Sfrp1 Secreted frizzled-related protein 1, Mus musculus

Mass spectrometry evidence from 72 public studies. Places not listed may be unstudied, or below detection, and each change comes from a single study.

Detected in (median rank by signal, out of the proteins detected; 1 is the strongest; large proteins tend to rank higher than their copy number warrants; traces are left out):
* primary neurons; rank 490 of 9200 (1 study)
* urine; rank 420 of 2000 (1 study)
* thoracic aorta; rank 1400 of 7900 (1 study)
* aortic root; rank 820 of 2400 (1 study)
* aorta; rank 1200 of 4000 (2 studies, 1000 to 1500)
* lens; rank 1100 of 3100 (2 studies, 890 to 1400)
* cortical cultures; rank 680 of 1100 (1 study)
* colon (Mus musculus with Citrobacter rodentium); rank 1500 of 4700 (1 study)
* neocortex; rank 1600 of 5100 (1 study)
* lymph node fibroblastic reticular cells; rank 1200 of 2800 (1 study)
* stomach; rank 2100 of 7700 (3 studies, 1400 to 2200)
* cardiac outflow tract; rank 2000 of 6200 (1 study)
* retinal progenitor cells; rank 1900 of 4700 (1 study)
* embryo head; rank 2800 of 7400 (1 study)
* skin fibroblasts; rank 2400 of 5400 (1 study)
* large intestine; rank 2800 of 7300 (1 study)
* embryonic cerebral cortex; rank 2700 of 6200 (2 studies, 1800 to 3500)
* lung fibroblasts; rank 2900 of 7100 (1 study)
* jejunum; rank 3100 of 7600 (2 studies, 2400 to 3700)
* head; rank 2900 of 5800 (1 study)
* kidney; rank 3300 of 6000 (11 studies, middle half 2600 to 3400)
* cortical neurons; rank 3500 of 6500 (4 studies, 1100 to 3800)
* neural progenitor cells; rank 2800 of 4300 (2 studies, 1600 to 4100)
* heart left ventricle; rank 3100 of 5100 (1 study)
* pericytes; rank 3200 of 5000 (1 study)
* epididymal white adipose tissue; rank 3000 of 4400 (1 study)
* gonadal adipose tissue; rank 3700 of 6400 (1 study)
* heart; rank 3600 of 6000 (2 studies, 2200 to 4900)
* retina; rank 4100 of 7700 (1 study)
* colon; rank 4400 of 8700 (2 studies, 3500 to 5400)
* colon epithelial cells; rank 3900 of 6800 (1 study)
* tenocytes; rank 4000 of 6200 (1 study)
* subcutaneous white adipose tissue; rank 4200 of 6100 (1 study)
* intestine; rank 4900 of 7800 (2 studies, 4300 to 5500)
* ovary; rank 5000 of 7900 (1 study)
* small intestine; rank 4700 of 6900 (1 study)
* brain; rank 5000 of 7400 (2 studies, 4800 to 5200)
* visceral adipose tissue; rank 5500 of 8700 (1 study)
* subcutaneous adipose tissue; rank 5900 of 8700 (1 study)

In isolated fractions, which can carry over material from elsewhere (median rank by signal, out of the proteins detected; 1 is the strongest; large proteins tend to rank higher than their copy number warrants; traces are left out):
* neocortex, polysomes; rank 390 of 2000 (1 study)
* neocortex, 80S ribosomes; rank 480 of 2200 (1 study)
* kidney, nuclear extract; rank 1900 of 7200 (1 study)

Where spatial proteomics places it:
* endoplasmic reticulum (UniProt gives secreted); cortical neurons, primary neurons

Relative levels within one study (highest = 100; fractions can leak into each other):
* stomach 100, kidney 52, large intestine 42, heart 28, down to lung 11
* fractions of neural stem cells: cytosol 100, whole 58, nucleus 28

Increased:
* 5 days after Trypanosoma brucei brucei infection vs before infection, in haptoglobin-knockout mice — blood plasma of haptoglobin-knockout mice — quantified only in Hp-/-, infected (n=4)
* 4 weeks vs 1 week of age — brain of C57BL/6J mice — 9.7-fold (n=9)
* pexidartinib (PLX3397) microglia depletion vs untreated control — cerebrospinal fluid of 3-month-old C57BL/6J mice — 2.8-fold (n=9)
* DSS colitis day 10 vs healthy — decellularized extracellular matrix of colon from mice — 3.1-fold (n=5)
* 120 h vs 0 h — mouse embryonic stem cell-derived gastruloids — quantified only in 120 h (n=3)
* AAV wild-type Rbm20 vs PBS, in wild-type mice — hearts of mice — 1.4-fold (n=4)
* unilateral ureteral obstruction vs sham operation — kidney of adult mice — 3-fold (n=5)
* postnatal day 1 vs embryonic day 15.5, wild type — whole lenses of postnatal day 1 C57BL/6J mice vs whole lenses of embryonic day 15.5 C57BL/6J mice — 1.4-fold (n=3)
* bleomycin (21 days) vs PBS, in wild type — lung of adult C57BL/6J mice — 1.6-fold (n=3)
* 32 °C vs 37 °C, both in 350 mOsm/l medium — quiescent primary lung fibroblasts from mice, grown to confluence in culture — 2.3-fold (n=2)
* Pkp2 conditional knockout vs control — right ventricle of mice — 1.3-fold (n=5)
* chronic hypoxia vs standard chow diet (normoxia) — right ventricle of adult mice — quantified only in RV hypoxia (n=4)
* round spermatids vs late diplotene spermatocytes — sorted male germ cells from mouse testis — 2.7-fold (n=3)
* anti-IL-17RA antibody vs vehicle gel, both with imiquimod — back skin of adult mice — 1.7-fold (n=6)
* zygotene vs leptotene spermatocytes — sorted male germ cells from mouse testis — quantified only in Zygotene (n=3)
* early pachytene vs zygotene spermatocytes — sorted male germ cells from mouse testis — 1.6-fold (n=3)
* smooth muscle-specific LRP1 knockout vs wild type — superior mesenteric artery of 14-week-old mice — 7.2-fold (n=4)

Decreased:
* trametinib plus nintedanib (7 days) vs untreated — secreted proteins in concentrated culture supernatant of mouse 9091 pancreatic cancer cells — 1.8-fold (n=3)
* oxaliplatin (50 uM, 48 h) vs vehicle — cultured dorsal root ganglion explants of adult wild-type mice — 2.4-fold (n=4)
* XO vs XX wild type — female 1.8 XX mouse embryonic stem cells — 3.1-fold (n=6)
* Klhl13 and Dusp9 heterozygous deletion vs XX wild type — female 1.8 XX mouse embryonic stem cells — 2.2-fold (n=6)
* wild-type Citrobacter rodentium infection vs uninfected — intestinal epithelial cells isolated from the colon of mice — 1.3-fold (n=2)
* 4 weeks vs 1 week of age — kidney of C57BL/6J mice — 2.8-fold (n=10)
* sepsis-associated acute kidney injury vs sepsis without kidney injury, both 24 h after LPS — kidney of adult male C57BL/6 mice — 13-fold (n=6)
* E15.5 vs E14 — neocortex lysate of CD-1 mice — 2.4-fold (n=3)
* rd10 (vehicle-treated) vs normal C57BL/6J — neural retina of mice at postnatal day 18 — 1.6-fold (n=4)
* siRNA knockdown vs negative control siRNA — cultured NG2-positive pericytes from mouse skin — 2.1-fold (n=3)
* imiquimod with vehicle gel vs vehicle gel only — back skin of adult mice — 3.4-fold (n=6)
* proximal tubule megalin deletion vs Cre-negative control, before cardiac arrest and CPR — 24 h urine collections from adult LRP2(fl/fl);apoE-Cre mice — 2.5-fold (n=2)

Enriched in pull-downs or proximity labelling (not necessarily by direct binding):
* anti-TPR IP vs control rabbit serum IP — immunoprecipitates from wild-type E16.5 foetal testes of mice — 2.6-fold (n=3)

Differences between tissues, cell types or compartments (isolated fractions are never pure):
* kidney vs liver, ZT4 — Mus musculus nuclear extract — quantified only in Kidney ZT4 (n=3)
* kidney vs liver, ZT7 — Mus musculus nuclear extract — quantified only in Kidney ZT7 (n=3)
* kidney vs liver, ZT10 — Mus musculus nuclear extract — quantified only in Kidney ZT10 (n=3)
* nucleus vs whole cell input — mouse neural stem cells — 2.1-fold lower (n=4)
* nucleus vs cytosol — mouse neural stem cells — 3.6-fold lower (n=4)